Proximity partners of the p38 MAPK PMK-1 versus a GFP control in unstressed Caenorhabditis elegans larvae (1 to 154 of 309)

PMK-1 is the nematode p38 mitogen-activated protein kinase, activated by the MAPK kinase SEK-1 and central to innate immunity and stress responses. Worms expressed the biotin ligase TurboID fused either to PMK-1 or to GFP under the ubiquitous eft-3 promoter. Biotin labelling ran for 3 hours at the L4 stage without stress, and biotinylated proteins were captured on streptavidin. Comparing the PMK-1 bait with the GFP bait picks out proteins that sit near PMK-1 in living animals.

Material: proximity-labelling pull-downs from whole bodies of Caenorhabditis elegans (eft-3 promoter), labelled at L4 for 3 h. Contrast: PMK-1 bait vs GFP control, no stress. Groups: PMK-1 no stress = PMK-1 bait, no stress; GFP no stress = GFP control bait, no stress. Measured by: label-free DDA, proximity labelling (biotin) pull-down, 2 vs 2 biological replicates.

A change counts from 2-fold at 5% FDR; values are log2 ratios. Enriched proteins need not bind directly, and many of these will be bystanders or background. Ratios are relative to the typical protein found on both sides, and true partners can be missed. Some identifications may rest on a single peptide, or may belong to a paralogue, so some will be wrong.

Of 4058 proteins tested, 309 were enriched.

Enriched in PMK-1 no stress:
- pmk-1 – Mitogen-activated protein kinase pmk-1  +8.5, 2/2 agree
- rskn-1 – Ribosomal protein S6 kinase  +6.3, 2/2 agree
- cmk-1 – Calcium/calmodulin-dependent protein kinase type 1  +5.6, 2/2 agree
- lip-1 – Dual specificity protein phosphatase lip-1  +5.4, 2/2 agree
- ptr-4 – SSD domain-containing protein  +5.3, 2/2 agree
- ina-1 – Integrin alpha ina-1  +5.0, 2/2 agree
- ccnk-1 – CYCLIN domain-containing protein  +4.5, 2/2 agree
- CELE_Y48G1C.10 – Myotubularin phosphatase domain-containing protein  +4.1, 2/2 agree
- mak-2 – MAP kinase-activated protein kinase mak-2  +4.0, 2/2 agree
- rskn-2 – Putative ribosomal protein S6 kinase alpha-2  +3.9, 2/2 agree
- mcrs-1 – FHA domain-containing protein  +3.8, 2/2 agree
- sek-1 – Dual specificity mitogen-activated protein kinase kinase sek-1  +3.7, 2/2 agree
- F44E2.7 – Putative zinc finger protein F44E2.7  +3.7, 2/2 agree
- mak-1 – MAP kinase-activated protein kinase mak-1  +3.7, 2/2 agree
- trpp-6 – TRansport Protein Particle  +3.6, 2/2 agree
- dgn-1 – Dystroglycan  +3.6, 2/2 agree
- CELE_ZK484.3 – Histone H1  +3.6, 2/2 agree
- rfc-3 – RFC (DNA replication factor) family  +3.6, 2/2 agree
- F10E9.3 – Uncharacterized protein F10E9.3  +3.6, 2/2 agree
- vhp-1 – Protein-tyrosine-phosphatase  +3.5, 2/2 agree
- CELE_M03C11.3 – PH domain-containing protein  +3.5, 2/2 agree
- C44C10.9 – CX domain-containing protein  +3.5, 2/2 agree
- set-17 – Histone-lysine N-methyltransferase set-17  +3.4, 2/2 agree
- farl-11 – DUF3402 domain-containing protein  +3.4, 2/2 agree
- rae-1 – mRNA export factor rae-1  +3.3, 2/2 agree
- CELE_Y67D8A.2 – Phosphorylase b kinase regulatory subunit  +3.2, 2/2 agree
- CELE_F10G7.9 – C3H1-type domain-containing protein  +3.2, 2/2 agree
- pus-1 – PseudoU_synth_1 domain-containing protein  +3.2, 2/2 agree
- mtm-5 – Myotubularin-related protein 5  +3.2, 2/2 agree
- attf-6 – AT hook Transcription Factor family  +3.1, 2/2 agree
- oac-20 – NRF domain-containing protein  +3.0, 2/2 agree
- CELE_ZK154.5 – Flocculation protein FLO11-like  +3.0, 2/2 agree
- cdh-10 – CaDHerin family  +3.0, 2/2 agree
- atg-2 – Autophagy-related protein 2  +3.0, 2/2 agree
- cyk-1 – CYtoKinesis defect  +3.0, 2/2 agree
- nhr-80 – Nuclear hormone receptor family member nhr-80  +3.0, 2/2 agree
- nhr-12 – Nuclear hormone receptor family member nhr-12  +3.0, 2/2 agree
- C14B1.8 – FGFR1 oncogene partner 2 homolog  +2.9, 2/2 agree
- rnp-6 – Poly(U)-binding-splicing factor rnp-6  +2.8, 2/2 agree
- ets-6 – ETS class transcription factor  +2.7, 2/2 agree
- C14B9.8 – Probable phosphorylase b kinase regulatory subunit alpha  +2.7, 2/2 agree
- CELE_Y50D7A.3 – Phosphorylase kinase  +2.7, 2/2 agree
- lfe-2 – Inositol-trisphosphate 3-kinase homolog  +2.6, 2/2 agree
- cls-3 – Protein CLASP-3  +2.6, 2/2 agree
- CELE_M01G5.1 – Casc1_N domain-containing protein  +2.6, 2/2 agree
- taf-8 – Transcription initiation factor TFIID subunit 8  +2.5, 2/2 agree
- acy-1 – Adenylyl CYclase  +2.5, 2/2 agree
- him-18 – High Incidence of Males (Increased X chromosome loss)  +2.5, 2/2 agree
- sftb-6 – Splicing factor 3B subunit 6-like protein  +2.4, 2/2 agree
- C23H3.2 – DUF3810 domain-containing protein  +2.4, 2/2 agree
- sumv-2 – Protein sumv-2  +2.4, 2/2 agree
- ppk-2 – PIPK domain-containing protein  +2.4, 2/2 agree
- taf-6.2 – TAF6_C domain-containing protein  +2.4, 2/2 agree
- lin-37 – Uncharacterized protein  +2.4, 2/2 agree
- taf-3 – PHD-type domain-containing protein  +2.4, 2/2 agree
- AC3.5 – Aminopeptidase-like protein AC3.5  +2.4, 2/2 agree
- mys-2 – Histone acetyltransferase  +2.4, 2/2 agree
- tim-1 – Protein timeless homolog  +2.4, 2/2 agree
- sop-3 – Mediator of RNA polymerase II transcription subunit 1.1  +2.3, 2/2 agree
- frg-1 – Protein FRG1 homolog  +2.3, 2/2 agree
- gtf-2e2 – Transcription initiation factor IIE subunit beta  +2.3, 2/2 agree
- hoe-1 – Zinc phosphodiesterase ELAC protein 2 homolog  +2.3, 2/2 agree
- CELE_W02A11.1 – tRNA (adenine(58)-N(1))-methyltransferase catalytic subunit TRMT61A  +2.3, 2/2 agree
- mfap-1 – Microfibrillar-associated protein 1  +2.3, 2/2 agree
- CELE_T28D6.7 – START domain-containing protein  +2.3, 2/2 agree
- gei-1 – START domain-containing protein  +2.3, 2/2 agree
- mdt-26 – TFIIS N-terminal domain-containing protein  +2.3, 2/2 agree
- lin-15A – Protein lin-15A  +2.3, 2/2 agree
- trm-1 – tRNA (guanine(26)-N(2))-dimethyltransferase  +2.2, 2/2 agree
- snf-3 – Sodium- and chloride-dependent betaine transporter  +2.2, 2/2 agree
- sek-4 – Protein kinase domain-containing protein  +2.2, 2/2 agree
- clec-36 – C-type LECtin  +2.2, 2/2 agree
- C13B7.6 – Uncharacterized protein  +2.2, 2/2 agree
- nhr-41 – Nuclear Hormone Receptor family  +2.2, 2/2 agree
- zmp-3 – Matrix metalloproteinase-C  +2.2, 2/2 agree
- gtf-2e1 – Transcription initiation factor IIE subunit alpha  +2.1, 2/2 agree
- sinh-1 – Stress-activated map kinase-interacting protein 1 homolog  +2.1, 2/2 agree
- cyp-32b1 – CYtochrome P450 family  +2.1, 2/2 agree
- taf-4 – Transcription initiation factor TFIID subunit 4  +2.1, 2/2 agree
- sftb-1 – SF3b1 domain-containing protein  +2.1, 2/2 agree
- CELE_Y37E11B.5 – tRNA-dihydrouridine(47) synthase  +2.1, 2/2 agree
- sor-3 – Sop-2-related protein 3  +2.1, 2/2 agree
- CELE_Y53F4B.9 – AAA+ ATPase domain-containing protein  +2.1, 2/2 agree
- CELE_F41G3.3 – FH2 domain-containing protein  +2.1, 2/2 agree
- CELE_ZK858.7 – tRNA (adenine(58)-N(1))-methyltransferase non-catalytic subunit TRM6  +2.1, 2/2 agree
- taf-6.1 – TAF domain-containing protein  +2.1, 2/2 agree
- sumv-1 – Protein sumv-1  +2.0, 2/2 agree
- tdp-1 – Tar DNA-binding protein homolog 1  +2.0, 2/2 agree
- CELE_M4.1 – FHA domain-containing protein  +2.0, 2/2 agree
- bet-2 – BET (Two bromodomains) family protein  +2.0, 2/2 agree
- tra-2 – Sex-determining transformer protein 2  +2.0, 2/2 agree
- cyn-16 – PPIase cyclophilin-type domain-containing protein  +2.0, 2/2 agree
- C34C12.2 – Fibronectin type-III domain-containing protein  +2.0, 2/2 agree
- tads-1 – Replication termination factor 2  +2.0, 2/2 agree
- taf-5 – Transcription initiation factor TFIID subunit 5  +1.9, 2/2 agree
- mua-3 – Transmembrane cell adhesion receptor mua-3  +1.9, 2/2 agree
- nhr-28 – Nuclear hormone receptor family member nhr-28  +1.9, 2/2 agree
- cdk-11.1 – Cyclin-dependent kinase 11.1  +1.9, 2/2 agree
- CELE_F16B12.6 – AAA domain-containing protein  +1.9, 2/2 agree
- CELE_K07F5.15 – Leydig cell tumor 10 kDa protein homolog  +1.9, 2/2 agree
- lig-1 – DNA ligase 1  +1.9, 2/2 agree
- ess-2 – Splicing factor ESS-2  +1.9, 2/2 agree
- mtm-1 – Phosphatidylinositol-3,5-bisphosphate 3-phosphatase mtm-1  +1.9, 2/2 agree
- pat-9 – Zinc finger protein pat-9  +1.9, 2/2 agree
- lin-15B – Protein lin-15B  +1.9, 2/2 agree
- ddx-46 – RNA helicase  +1.9, 2/2 agree
- attf-3 – C2H2-type domain-containing protein  +1.9, 2/2 agree
- nhr-4 – Nuclear hormone receptor family member nhr-4  +1.9, 2/2 agree
- nhr-66 – Nuclear hormone receptor family member nhr-66  +1.8, 2/2 agree
- CELE_K04F10.3 – Vacuolar protein sorting-associated protein 28 homolog  +1.8, 2/2 agree
- arf-1.1 – ADP-ribosylation factor 1-like 1  +1.8, 2/2 agree
- exc-6 – Excretory canal abnormal protein 6  +1.8, 2/2 agree
- attf-4 – AT hook-containing protein attf-4  +1.8, 2/2 agree
- nsy-1 – Mitogen-activated protein kinase kinase kinase nsy-1  +1.8, 2/2 agree
- grh-1 – Grainyhead-like protein 1 homolog  +1.8, 2/2 agree
- row-1 – Relative of Woc homolog  +1.7, 2/2 agree
- sap-49 – Splicing factor 3B subunit 4  +1.7, 2/2 agree
- swp-1 – Protein SWAP  +1.7, 2/2 agree
- nhr-20 – Nuclear hormone receptor family member nhr-20  +1.7, 2/2 agree
- spat-3 – E3 ubiquitin-protein ligase RING2 homolog spat-3  +1.7, 2/2 agree
- cyn-4 – Peptidyl-prolyl cis-trans isomerase 4  +1.7, 2/2 agree
- lag-1 – Suppressor of hairless protein homolog  +1.7, 2/2 agree
- pac-1 – GTPase-activating protein pac-1  +1.7, 2/2 agree
- F29A7.6 – Protein F29A7.6  +1.7, 2/2 agree
- cdc-73 – Cell division cycle protein 73  +1.7, 2/2 agree
- CELE_F18C12.3 – SRF-dependent transcription regulation-associated protein  +1.7, 2/2 agree
- dmd-7 – DM domain-containing protein  +1.7, 2/2 agree
- tbc-12 – Rab-GAP TBC domain-containing protein  +1.7, 2/2 agree
- swsn-9 – Bromo domain-containing protein  +1.7, 2/2 agree
- clec-26 – C-type LECtin  +1.7, 2/2 agree
- zfp-1 – Zinc finger protein zfp-1  +1.6, 2/2 agree
- cash-1 – WD_REPEATS_REGION domain-containing protein  +1.6, 2/2 agree
- CELE_Y10G11A.1 – 5'-nucleotidase  +1.6, 2/2 agree
- acp-6 – ACid Phosphatase family  +1.6, 2/2 agree
- CELE_Y32F6B.1 – Solute carrier organic anion transporter family member  +1.6, 2/2 agree
- zfp-3 – C3H1-type domain-containing protein  +1.6, 2/2 agree
- dpy-21 – Lysine-specific demethylase 9  +1.6, 2/2 agree
- rhr-1 – Ammonium_transp domain-containing protein  +1.6, 2/2 agree
- twk-22 – TWiK family of potassium channels  +1.6, 2/2 agree
- dnj-30 – J domain-containing protein  +1.6, 2/2 agree
- C33F10.14 – Semialdhyde_dh domain-containing protein  +1.6, 2/2 agree
- bed-1 – BED-type domain-containing protein  +1.6, 2/2 agree
- elt-6 – Transcription factor elt-6  +1.6, 2/2 agree
- mob-4 – MOB-like protein phocein  +1.6, 2/2 agree
- CELE_T05A12.3 – Protein SPT2 homolog  +1.6, 2/2 agree
- cids-2 – CID domain-containing protein  +1.6, 2/2 agree
- C30G4.4 – TSC22 domain family protein 1-like  +1.6, 2/2 agree
- CELE_T23G7.3 – G-patch domain-containing protein  +1.5, 2/2 agree
- glt-4 – Putative sodium-dependent excitatory amino acid transporter glt-4  +1.5, 2/2 agree
- tbx-2 – T-box protein 2  +1.5, 2/2 agree
- smu-1 – Smu-1 suppressor of mec-8 and unc-52 protein  +1.5, 2/2 agree
- popl-4 – Ribonuclease P protein subunit p29  +1.5, 2/2 agree
- ssl-1 – Helicase ssl-1  +1.5, 2/2 agree
- nkb-1 – Sodium/potassium-transporting ATPase subunit beta-1  +1.5, 2/2 agree

Besides the bait itself, the enriched set holds much of the canonical p38 signalling module: the upstream kinase SEK-1, the MAPK phosphatases LIP-1 and VHP-1, the MAPK-activated kinases MAK-1 and MAK-2, and the RSK-family kinases RSKN-1 and RSKN-2. Proximity labelling marks neighbours rather than proven direct binders, and the bait was expressed from a transgene rather than at native levels.